CHLRE_09g415800v5 (MI domain-containing protein), Chlamydomonas reinhardtii

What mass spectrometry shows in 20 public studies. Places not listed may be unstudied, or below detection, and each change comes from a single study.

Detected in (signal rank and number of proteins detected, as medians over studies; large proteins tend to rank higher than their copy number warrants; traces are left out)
- cultured cells  #580 of 2600 (18 studies, middle half 490 to 720)

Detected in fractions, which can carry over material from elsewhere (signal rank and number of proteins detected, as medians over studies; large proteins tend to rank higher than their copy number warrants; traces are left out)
- cultured cells, membranes  #150 of 1800 (1 study)
- cultured cells, thylakoids  #580 of 2200 (1 study)